GIT1 GIT ArfGAP 1 in Chlorocebus sabaeus [A0A0D9R3N7]

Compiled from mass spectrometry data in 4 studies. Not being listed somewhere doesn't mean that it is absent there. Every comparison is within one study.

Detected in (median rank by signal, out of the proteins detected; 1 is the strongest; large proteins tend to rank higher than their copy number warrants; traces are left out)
Vero E6 cells (Chlorocebus sabaeus with Severe acute respiratory syndrome coronavirus 2); rank 2900 of 5300 (2 studies, 2500 to 3400)
COS-7 cells; rank 3800 of 7900 (1 study)
Vero E6 cells; rank 3100 of 5100 (2 studies, 2500 to 3700)